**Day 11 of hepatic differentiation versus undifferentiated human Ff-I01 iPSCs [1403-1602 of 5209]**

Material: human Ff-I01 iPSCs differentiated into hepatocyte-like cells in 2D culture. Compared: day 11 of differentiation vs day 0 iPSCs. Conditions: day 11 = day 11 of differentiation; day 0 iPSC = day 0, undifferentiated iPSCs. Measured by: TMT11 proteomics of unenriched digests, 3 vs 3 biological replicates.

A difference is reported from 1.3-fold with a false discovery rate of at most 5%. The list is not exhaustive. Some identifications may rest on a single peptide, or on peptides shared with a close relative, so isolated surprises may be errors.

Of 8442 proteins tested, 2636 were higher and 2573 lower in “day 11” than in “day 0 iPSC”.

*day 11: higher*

| gene | protein | fold | q |
| --- | --- | --- | --- |
| SNX14 | Sorting nexin-14 | 3.4-fold | 0.001 |
| STT3B | Dolichyl-diphosphooligosaccharide--protein glycosyltransferase subunit STT3B | 3.4-fold | 9e-05 |
| FURIN | Furin | 3.4-fold | 0.0007 |
| POLD4 | DNA polymerase delta subunit 4 | 3.4-fold | 0.0008 |
| PHF2 | Lysine-specific demethylase PHF2 | 3.4-fold | 0.003 |
| TRIM14 | Tripartite motif-containing protein 14 | 3.4-fold | 0.0006 |
| F8W181 |  | 3.3-fold | 0.0006 |
| NCLN | BOS complex subunit NCLN | 3.3-fold | 8e-05 |
| P2RX4 | P2X purinoceptor | 3.3-fold | 0.0004 |
| HPGD | 15-hydroxyprostaglandin dehydrogenase [NAD(+)] | 3.3-fold | 0.0008 |
| ELMOD2 | ELMO domain-containing protein 2 | 3.3-fold | 8e-05 |
| SUCLG1 | Succinate--CoA ligase [ADP/GDP-forming] subunit alpha, mitochondrial | 3.3-fold | 8e-05 |
| ANTXR2 | Anthrax toxin receptor 2 | 3.3-fold | 0.0009 |
| TTC3 | E3 ubiquitin-protein ligase TTC3 | 3.3-fold | 0.0004 |
| GJB1 | Gap junction beta-1 protein | 3.3-fold | 0.002 |
| KLHDC8B | Kelch domain-containing protein 8B | 3.3-fold | 0.001 |
| VDAC2 | Non-selective voltage-gated ion channel VDAC2 | 3.3-fold | 0.0001 |
| ACTN2 | Alpha-actinin-2 | 3.3-fold | 0.02 |
| TMEM259 | Membralin | 3.3-fold | 0.002 |
| GM2A | Ganglioside GM2 activator | 3.3-fold | 0.0002 |
| ABTB2 | Ankyrin repeat and BTB/POZ domain-containing protein 2 | 3.3-fold | 0.02 |
| GGCX | Vitamin K-dependent gamma-carboxylase | 3.3-fold | 0.0002 |
| AGL | Glycogen debranching enzyme | 3.3-fold | 0.0002 |
| DDOST | Dolichyl-diphosphooligosaccharide--protein glycosyltransferase 48 kDa subunit | 3.3-fold | 9e-05 |
| SORBS2 | Sorbin and SH3 domain-containing protein 2 | 3.3-fold | 0.0002 |
| PTDSS2 | Phosphatidylserine synthase 2 | 3.3-fold | 0.0001 |
| DMD | Dystrophin | 3.3-fold | 0.0002 |
| SAMD11 | Sterile alpha motif domain-containing protein 11 | 3.3-fold | 0.05 |
| COMT | Catechol O-methyltransferase | 3.3-fold | 9e-05 |
| TMBIM6 | Bax inhibitor 1 | 3.3-fold | 0.001 |
| DDC | Aromatic-L-amino-acid decarboxylase | 3.3-fold | 0.004 |
| REST | RE1-silencing transcription factor | 3.3-fold | 0.001 |
| NKX2-8 | Homeobox protein Nkx-2.8 | 3.3-fold | 0.0008 |
| VWA1 | von Willebrand factor A domain-containing protein 1 | 3.3-fold | 0.0008 |
| LPCAT3 | Lysophospholipid acyltransferase 5 | 3.3-fold | 0.0002 |
| CHST13 | Carbohydrate sulfotransferase 13 | 3.3-fold | 0.005 |
| TOR1AIP1 | Torsin-1A-interacting protein 1 | 3.3-fold | 0.0001 |
| TMOD1 | Tropomodulin-1 | 3.3-fold | 0.007 |
| HILPDA | Hypoxia-inducible lipid droplet-associated protein | 3.3-fold | 0.03 |
| GLUD1 | Glutamate dehydrogenase 1, mitochondrial | 3.2-fold | 0.0002 |
| FOXP4 | Forkhead box protein P4 | 3.2-fold | 0.0003 |
| GNG5 | Guanine nucleotide-binding protein G(I)/G(S)/G(O) subunit gamma-5 | 3.2-fold | 0.0001 |
| SPTBN2 | Spectrin beta chain, non-erythrocytic 2 | 3.2-fold | 0.0003 |
| TMEM120B | Transmembrane protein 120B | 3.2-fold | 0.0004 |
| NDNF | Protein NDNF | 3.2-fold | 0.01 |
| MAN1A2 | Mannosyl-oligosaccharide 1,2-alpha-mannosidase IB | 3.2-fold | 0.0001 |
| DECR1 | 2,4-dienoyl-CoA reductase [(3E)-enoyl-CoA-producing], mitochondrial | 3.2-fold | 8e-05 |
| RAP1A | Ras-related protein Rap-1A | 3.2-fold | 0.0001 |
| ADGRL3 | Latrophilin-3 | 3.2-fold | 0.008 |
| LRP1 | Prolow-density lipoprotein receptor-related protein 1 | 3.2-fold | 0.0002 |
| EGFR | Epidermal growth factor receptor | 3.2-fold | 0.0003 |
| TMCO1 | Calcium load-activated calcium channel | 3.2-fold | 0.0001 |
| DPY19L4 | Probable C-mannosyltransferase DPY19L4 | 3.2-fold | 0.009 |
| TMEM37 | Voltage-dependent calcium channel gamma-like subunit | 3.2-fold | 0.01 |
| GBP2 | Guanylate-binding protein 2 | 3.2-fold | 0.03 |
| SLC35A3 | UDP-N-acetylglucosamine transporter | 3.2-fold | 0.03 |
| EHD1 | EH domain-containing protein 1 | 3.2-fold | 9e-05 |
| PCYT2 | Ethanolamine-phosphate cytidylyltransferase | 3.2-fold | 0.0001 |
| PVR | Poliovirus receptor | 3.2-fold | 0.001 |
| SETD7 | Histone-lysine N-methyltransferase SETD7 | 3.2-fold | 0.0008 |
| PLOD3 | Multifunctional procollagen lysine hydroxylase and glycosyltransferase LH3 | 3.2-fold | 0.0002 |
| SGSH | N-sulphoglucosamine sulphohydrolase | 3.2-fold | 0.004 |
| ALCAM | CD166 antigen | 3.2-fold | 0.0002 |
| COBLL1 | Cordon-bleu protein-like 1 | 3.2-fold | 0.0006 |
| ERG28 | Ergosterol biosynthetic protein 28 homolog | 3.2-fold | 0.0002 |
| KIAA2013 | Uncharacterized protein KIAA2013 | 3.2-fold | 0.0002 |
| CALD1 | Caldesmon | 3.2-fold | 8e-05 |
| TMEM39A | Transmembrane protein 39A | 3.2-fold | 0.05 |
| LAMP1 | Lysosome-associated membrane glycoprotein 1 | 3.2-fold | 0.0001 |
| DNAJC16 | DnaJ homolog subfamily C member 16 | 3.2-fold | 0.0002 |
| GPX8 | Probable glutathione peroxidase 8 | 3.2-fold | 0.0002 |
| TRAM1 | Translocating chain-associated membrane protein 1 | 3.2-fold | 0.0007 |
| ITGB5 | Integrin beta-5 | 3.2-fold | 0.0001 |
| GOLIM4 | Golgi integral membrane protein 4 | 3.2-fold | 0.001 |
| CA2 | Carbonic anhydrase 2 | 3.2-fold | 0.0002 |
| TMEM258 | Transmembrane protein 258 | 3.2-fold | 0.003 |
| MYDGF | Myeloid-derived growth factor | 3.2-fold | 9e-05 |
| NOTCH2 | Notch homolog 2 N-terminal-like protein | 3.2-fold | 0.001 |
| BCL2L1 | Bcl-2-like protein 1 | 3.2-fold | 0.0001 |
| RPN1 | Dolichyl-diphosphooligosaccharide--protein glycosyltransferase subunit 1 | 3.2-fold | 0.0001 |
| TLN2 | Talin-2 | 3.1-fold | 8e-05 |
| SERPINF1 | Pigment epithelium-derived factor | 3.1-fold | 0.003 |
| EMC7 | Endoplasmic reticulum membrane protein complex subunit 7 | 3.1-fold | 8e-05 |
| EXT2 | Exostosin-2 | 3.1-fold | 0.0002 |
| MBD1 | Methyl-CpG-binding domain protein 1 | 3.1-fold | 0.0001 |
| LRPAP1 | Alpha-2-macroglobulin receptor-associated protein | 3.1-fold | 0.0003 |
| MBOAT2 | Lysophospholipid acyltransferase 2 | 3.1-fold | 0.01 |
| ADPGK | ADP-dependent glucokinase | 3.1-fold | 0.0002 |
| TOR1AIP2 | Torsin-1A-interacting protein 2 | 3.1-fold | 0.0002 |
| NCEH1 | Neutral cholesterol ester hydrolase 1 | 3.1-fold | 0.0005 |
| H1-5 | Histone H1.5 | 3.1-fold | 0.0003 |
| DSG2 | Desmoglein-2 | 3.1-fold | 0.0001 |
| ZDHHC9 | Palmitoyltransferase | 3.1-fold | 0.01 |
| ERLIN1 | Erlin-1 | 3.1-fold | 0.0001 |
| FAM83B | Protein FAM83B | 3.1-fold | 0.0003 |
| CYBA | Cytochrome b-245 light chain | 3.1-fold | 0.001 |
| HTD2 | Hydroxyacyl-thioester dehydratase type 2, mitochondrial | 3.1-fold | 0.001 |
| CCNE1 | G1/S-specific cyclin-E1 | 3.1-fold | 0.007 |
| TCIRG1 | V-type proton ATPase 116 kDa subunit a 3 | 3.1-fold | 0.001 |
| ARHGAP10 | Rho GTPase-activating protein 10 | 3.1-fold | 0.001 |

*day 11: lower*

| gene name | name | fold | q |
| --- | --- | --- | --- |
| WDR76 | WD repeat-containing protein 76 | 2.7-fold | 0.02 |
| EFL1 | Elongation factor-like GTPase 1 | 2.7-fold | 0.0002 |
| HMGCS1 | Hydroxymethylglutaryl-CoA synthase, cytoplasmic | 2.7-fold | 0.0001 |
| TRIM65 | E3 ubiquitin-protein ligase TRIM65 | 2.7-fold | 0.003 |
| POLD2 | DNA polymerase delta subunit 2 | 2.7-fold | 0.0002 |
| HDDC2 | 5'-deoxynucleotidase HDDC2 | 2.7-fold | 0.0002 |
| ENSA | Alpha-endosulfine | 2.7-fold | 0.0005 |
| HK1 | Hexokinase-1 | 2.7-fold | 0.0001 |
| PPP3CA | Protein phosphatase 3 catalytic subunit alpha | 2.7-fold | 0.0002 |
| SNAP47 | Synaptosomal-associated protein 47 | 2.7-fold | 0.01 |
| RAP1GDS1 | Rap1 GTPase-GDP dissociation stimulator 1 | 2.7-fold | 0.0001 |
| TCEAL4 | Transcription elongation factor A protein-like 4 | 2.7-fold | 0.003 |
| TNKS1BP1 | 182 kDa tankyrase-1-binding protein | 2.7-fold | 0.0001 |
| PPIA | Peptidyl-prolyl cis-trans isomerase A | 2.7-fold | 0.0003 |
| XPO1 | Exportin-1 | 2.7-fold | 0.0002 |
| SLC25A12 | Electrogenic aspartate/glutamate antiporter SLC25A12, mitochondrial | 2.7-fold | 0.002 |
| SPAST | Spastin | 2.7-fold | 0.001 |
| AUTS2 | Autism susceptibility gene 2 protein | 2.7-fold | 0.02 |
| IRF2BPL | Probable E3 ubiquitin-protein ligase IRF2BPL | 2.7-fold | 0.0002 |
| MTHFD2 | Bifunctional methylenetetrahydrofolate dehydrogenase/cyclohydrolase, mitochondrial | 2.7-fold | 0.0001 |
| TTC28 | Tetratricopeptide repeat protein 28 | 2.7-fold | 0.0004 |
| PPM1A | Protein phosphatase 1A | 2.7-fold | 0.0002 |
| APBA2 | Amyloid-beta A4 precursor protein-binding family A member 2 | 2.7-fold | 0.02 |
| RABEPK | Rab9 effector protein with kelch motifs | 2.7-fold | 0.0005 |
| ADA | Adenosine deaminase | 2.7-fold | 0.0001 |
| MLLT11 | Protein AF1q | 2.7-fold | 0.03 |
| STARD4 | StAR-related lipid transfer protein 4 | 2.7-fold | 0.003 |
| APRT | Adenine phosphoribosyltransferase | 2.7-fold | 0.0001 |
| DPH6 | Diphthine--ammonia ligase | 2.7-fold | 0.006 |
| ITGA2 | Integrin alpha-2 | 2.7-fold | 0.001 |
| TSNAX | Translin-associated protein X | 2.7-fold | 0.0001 |
| PLCB3 | 1-phosphatidylinositol 4,5-bisphosphate phosphodiesterase beta-3 | 2.7-fold | 0.0002 |
| STAT6 | Signal transducer and activator of transcription 6 | 2.7-fold | 0.0007 |
| CENPK | Centromere protein K | 2.7-fold | 0.0004 |
| CTU2 | Cytoplasmic tRNA 2-thiolation protein 2 | 2.7-fold | 0.0004 |
| CGREF1 | Cell growth regulator with EF hand domain protein 1 | 2.7-fold | 0.004 |
| EEF2K | Eukaryotic elongation factor 2 kinase | 2.7-fold | 0.03 |
| ATXN7L3B | Ataxin-7-like protein 3B | 2.7-fold | 0.0007 |
| DPYSL5 | Dihydropyrimidinase-related protein 5 | 2.7-fold | 0.001 |
| UBE2O | (E3-independent) E2 ubiquitin-conjugating enzyme | 2.7-fold | 0.0002 |
| TBCE | Tubulin-specific chaperone E | 2.7-fold | 0.0001 |
| CETN3 | Centrin-3 | 2.7-fold | 0.003 |
| RAD51D | DNA repair protein RAD51 homolog 4 | 2.7-fold | 0.003 |
| RFXAP | Regulatory factor X-associated protein | 2.7-fold | 0.009 |
| UBL7 | Ubiquitin-like protein 7 | 2.7-fold | 0.0005 |
| SRI | Sorcin | 2.7-fold | 0.0007 |
| THUMPD3 | tRNA (guanine(6)-N(2))-methyltransferase THUMP3 | 2.7-fold | 0.0002 |
| PRMT5 | Protein arginine N-methyltransferase 5 | 2.6-fold | 0.0001 |
| TXNL1 | Thioredoxin-like protein 1 | 2.6-fold | 0.0001 |
| STAT5B | Signal transducer and activator of transcription 5B | 2.6-fold | 0.0009 |
| BOLA2 | BolA-like protein 2 | 2.6-fold | 0.0002 |
| PRMT7 | Protein arginine N-methyltransferase 7 | 2.6-fold | 0.005 |
| GABARAPL2 | Gamma-aminobutyric acid receptor-associated protein-like 2 | 2.6-fold | 0.0004 |
| BTF3 | Transcription factor BTF3 | 2.6-fold | 0.0003 |
| CFAP36 | Cilia- and flagella-associated protein 36 | 2.6-fold | 0.002 |
| NUSAP1 | Nucleolar and spindle-associated protein 1 | 2.6-fold | 0.0003 |
| GPN1 | GPN-loop GTPase 1 | 2.6-fold | 0.002 |
| GLRX3 | Glutaredoxin-3 | 2.6-fold | 0.0003 |
| UBE2N | Ubiquitin-conjugating enzyme E2 N | 2.6-fold | 0.0003 |
| CKAP2 | Cytoskeleton-associated protein 2 | 2.6-fold | 0.0003 |
| LTV1 | Protein LTV1 homolog | 2.6-fold | 0.0004 |
| PHAX | Phosphorylated adapter RNA export protein | 2.6-fold | 0.0003 |
| MIF | Macrophage migration inhibitory factor | 2.6-fold | 0.001 |
| CHMP2B | Charged multivesicular body protein 2b | 2.6-fold | 0.0003 |
| EEF1E1 | Eukaryotic translation elongation factor 1 epsilon-1 | 2.6-fold | 0.0002 |
| SRA1 | Steroid receptor RNA activator 1 | 2.6-fold | 0.0003 |
| RPE | Ribulose-phosphate 3-epimerase | 2.6-fold | 0.0005 |
| GK | Glycerol kinase | 2.6-fold | 0.0008 |
| MOB1B | MOB kinase activator 1B | 2.6-fold | 0.0004 |
| FARSA | Phenylalanine--tRNA ligase alpha subunit | 2.6-fold | 0.0001 |
| ATG12 | Ubiquitin-like protein ATG12 | 2.6-fold | 0.007 |
| FKBP4 | Peptidyl-prolyl cis-trans isomerase FKBP4 | 2.6-fold | 0.0004 |
| DNAL1 | Dynein light chain 1, axonemal | 2.6-fold | 0.0008 |
| LANCL1 | Glutathione S-transferase LANCL1 | 2.6-fold | 0.002 |
| GSKIP | GSK3B-interacting protein | 2.6-fold | 0.0005 |
| PRPF40B | Pre-mRNA-processing factor 40 homolog B | 2.6-fold | 0.0007 |
| MRFAP1 | MORF4 family-associated protein 1 | 2.6-fold | 0.002 |
| SYDE1 | Rho GTPase-activating protein SYDE1 | 2.6-fold | 0.03 |
| GAPDH | Glyceraldehyde-3-phosphate dehydrogenase | 2.6-fold | 0.0002 |
| UBFD1 | Ubiquitin domain-containing protein UBFD1 | 2.6-fold | 0.0004 |
| DCPS | m7GpppX diphosphatase | 2.6-fold | 0.0005 |
| ECE2 | Endothelin-converting enzyme 2 | 2.6-fold | 0.01 |
| TRIM37 | E3 ubiquitin-protein ligase TRIM37 | 2.6-fold | 0.003 |
| ALDH4A1 | Delta-1-pyrroline-5-carboxylate dehydrogenase, mitochondrial | 2.6-fold | 0.0007 |
| PAK1 | Serine/threonine-protein kinase PAK 1 | 2.6-fold | 0.0004 |
| TOM1L1 | TOM1-like protein 1 | 2.6-fold | 0.001 |
| NT5DC1 | 5'-nucleotidase domain-containing protein 1 | 2.6-fold | 0.003 |
| ELAC2 | Zinc phosphodiesterase ELAC protein 2 | 2.6-fold | 0.0001 |
| CGNL1 | Cingulin-like protein 1 | 2.6-fold | 0.0009 |
| GEMIN6 | Gem-associated protein 6 | 2.6-fold | 0.0004 |
| EPB41L4B | Band 4.1-like protein 4B | 2.6-fold | 0.01 |
| ACAT2 | Acetyl-CoA acetyltransferase, cytosolic | 2.6-fold | 0.0001 |
| SMYD4 | Protein-lysine N-methyltransferase SMYD4 | 2.6-fold | 0.001 |
| LYN | Tyrosine-protein kinase Lyn | 2.6-fold | 0.0003 |
| FBLIM1 | Filamin-binding LIM protein 1 | 2.6-fold | 0.0004 |
| PPP1R35 | Protein phosphatase 1 regulatory subunit 35 | 2.6-fold | 0.01 |
| NHLRC2 | NHL repeat-containing protein 2 | 2.6-fold | 0.0003 |
| POLR2M | DNA-directed RNA polymerase II subunit GRINL1A, isoforms 4/5 | 2.6-fold | 0.002 |
| CTBP2 | C-terminal-binding protein 2 | 2.6-fold | 0.0002 |
| NRP2 | Neuropilin-2 | 2.6-fold | 0.002 |